**Rhodotorula toruloides RHTO_04588 (Mitochondrial import inner membrane translocase subunit TIM44)**

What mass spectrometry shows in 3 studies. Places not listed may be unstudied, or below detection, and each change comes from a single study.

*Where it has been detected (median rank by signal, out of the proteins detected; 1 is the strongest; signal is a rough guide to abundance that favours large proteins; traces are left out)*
- cultured cells; rank 570 of 2800 (3 studies, 280 to 700)

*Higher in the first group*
- Rhodotorula toruloides cells grown on xylose in batch bioreactors | adapted strain with 20 mmol/L H2O2 (171 h) vs parental strain without H2O2 (168 h), both in late stationary phase | 1.6-fold (n=3)

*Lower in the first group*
- Rhodotorula toruloides CBS 14 cells grown in batch bioreactor cultures under nitrogen limitation | xylose vs glucose as sole carbon source | 1.6-fold (n=3)
- Rhodotorula toruloides cells grown on xylose in batch bioreactors | 120 h stationary phase vs 48 h exponential phase | 1.8-fold (n=3)
- Rhodotorula toruloides cells grown on xylose in batch bioreactors | 168 h late stationary phase vs 48 h exponential phase | 1.7-fold (n=3)
- Rhodotorula toruloides CCT 7815 cells grown in batch bioreactors in chemically defined mineral medium | xylose vs glucose as carbon source, exponential phase | 12-fold (n=2)